Saccharomyces cerevisiae Ubiquitin-conjugating enzyme E2-16 kDa (UBC5)

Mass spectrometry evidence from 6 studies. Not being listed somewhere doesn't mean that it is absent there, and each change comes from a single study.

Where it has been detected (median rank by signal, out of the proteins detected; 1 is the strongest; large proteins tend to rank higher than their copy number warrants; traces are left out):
• meiotic cells — no. 870 of 2600 (1 study)
• colonies — no. 1400 of 2500 (1 study)

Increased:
• tunicamycin (4 h) vs untreated — wild-type Saccharomyces cerevisiae cells grown in SCD medium — 4.8x (n=4)
• tunicamycin (4 h) vs untreated, in rpn4 deletion cells — wild-type Saccharomyces cerevisiae cells grown in SCD medium — 2.3x (n=4)
• 5 h vs 0 h in sporulation medium — diploid SK1 budding yeast cells — 2.1x (n=3)
• 10 h vs 0 h in sporulation medium — diploid SK1 budding yeast cells — 3.3x (n=3)
• ethanol vs glucose as carbon source, wild type — Saccharomyces cerevisiae cells — quantified only in WT ethanol (n=4)

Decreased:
• atg13 pho81 double deletion vs wild type, both under phosphate starvation — Saccharomyces cerevisiae W303-derived yeast cells — 1.6x (n=3)
• atg13 deletion vs wild type, both under nitrogen starvation — Saccharomyces cerevisiae W303-derived yeast cells — 1.6x (n=3)